# Chaetomium thermophilum CTHT_0027130 Phenylalanine--tRNA ligase alpha subunit

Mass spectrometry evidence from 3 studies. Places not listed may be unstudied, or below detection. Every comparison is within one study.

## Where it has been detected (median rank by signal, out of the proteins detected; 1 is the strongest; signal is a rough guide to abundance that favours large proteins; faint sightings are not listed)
- cultured cells; rank 630 of 5000 (1 study)
- mycelium; rank 770 of 3700 (1 study)

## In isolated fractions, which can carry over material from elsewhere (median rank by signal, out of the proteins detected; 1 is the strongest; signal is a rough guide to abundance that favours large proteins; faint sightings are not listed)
- cultured cells, high-molecular-weight SEC fractions; rank 220 of 3000 (1 study)